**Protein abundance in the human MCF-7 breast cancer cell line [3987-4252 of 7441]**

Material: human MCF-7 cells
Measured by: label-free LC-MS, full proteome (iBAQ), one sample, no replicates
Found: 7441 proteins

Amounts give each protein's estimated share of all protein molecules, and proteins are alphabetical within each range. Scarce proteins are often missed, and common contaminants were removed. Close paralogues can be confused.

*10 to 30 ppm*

ABCB6
ABHD5
ACE
ACTR10
ALG2
ANAPC10
ANK3
AP4B1
APLP2
ARAF
ARAP1
ARID4A
ARIH2
ARL6IP4
ATG16L1
ATG4B
ATG9A
ATP6V0A2
ATPAF1
ATXN2
AURKA
B3GLCT
B4GALT7
BCAR1
BCAS3
BCL2L2
BLOC1S4
BPNT2
BRMS1
BSCL2
C5orf24
CALD1
CCDC25
CCDC90B
CCND1
CDC34
CDK7
CDYL
CEP55
CGN
CHAC2
CHMP7
CIP2A
CLIC3
CNNM3
CNNM4
COMMD9
COQ3
CRMP1
CTDP1
CWC27
CXorf38
DAAM1
DAGLB
DCAF13
DCX
DDX31
DGKZ
DHRS2
DHX40
DHX57
DIS3L2
DNAJB2
DNAJC1
EEF1AKMT2
EGLN1
EHBP1L1
EHMT2
ELANE
ELP2
ENDOG
EPB41L5
ERC1
ERI3
ERLEC1
EXD2
EXOSC7
FAM234B
FAM83B
FAM98C
FBXW9
FCF1
FGD3
FMR1
FNBP1
GDAP1
GEMIN8
GGCX
GHITM
GMIP
GOLIM4
GPRIN1
GTPBP6
HACD2
HCCS
HECTD3
HELZ
HIP1
HTRA2
IBA57
IFI16
IFT22
IGF2BP1
IKBIP
IKBKB
ILRUN
INTS6
INTS8
IQGAP2
IQSEC1
IVNS1ABP
JMJD6
KBTBD4
KIF1C
KIF23
KIF3B
LGALSL
LIMA1
LIN54
LMBRD2
LMF2
LRRC20
LRRC63
LRRFIP2
MAD2L1BP
MADD
MAEA
MAIP1
MANBA
MAP2K3
MAP2K7
MAPK7
MECR
MED14
MED31
MEMO1
MEX3A
MGME1
MICU2
MOCS3
MTERF3
MTHFSD
MTM1
MTMR12
NCAPG2
NCOA5
NCOR1
NDUFAF6
NDUFS7
NECTIN4
NEK9
NFAT5
NFATC2
NFIA
NOC3L
NR2C2
NRDE2
NUF2
OCIAD2
OSBPL10
OSBPL11
OSBPL2
PAN2
PCGF6
PCYT1B
PDK1
PDRG1
PFKFB3
PI4KB
PICK1
PIK3R4
PLXNB2
PML
PNO1
PNPLA2
POGK
POLR3A
POLR3D
PPP2CB
PPT2
PTDSS1
PTPN9
QSOX2
RAB27B
RABGEF1
RALBP1
RANBP10
RASA1
RBFOX2
RBM5
RBP1
RETSAT
RIOK1
RIPK2
RNF13
RNF7
RPS6KA5
RPUSD3
RSRC1
RTCA
RTTN
SAAL1
SAMM50
SEMA4C
SIVA1
SLAIN1
SLBP
SLC16A1
SLC25A17
SLTM
SMARCA2
SMG1
SMPD4
SPART
SPAST
SPG21
SRD5A3
SS18L1
STX16
SUGP2
TAB1
TAF15
TAOK1
TASP1
TBC1D17
TBC1D2B
TBC1D4
TDP1
TGFBRAP1
TGOLN2
THAP12
THOC7
TIMM22
TM9SF2
TMEM11
TMLHE
TMX4
TNFAIP8L2
TP53BP1
TRAPPC12
TRIM65
TRIP4
TRMT2A
TRPT1
TSC22D2
TSR3
TUBGCP4
UACA
UBAC1
UBE2Q1
UBE4B
USE1
UTP20
VANGL1
WDR3
WDR44
WDR89
WRAP53
XRN1
YIPF3
ZKSCAN1
ZMYM3
ZNF330
ZNF768
ZWILCH
ZWINT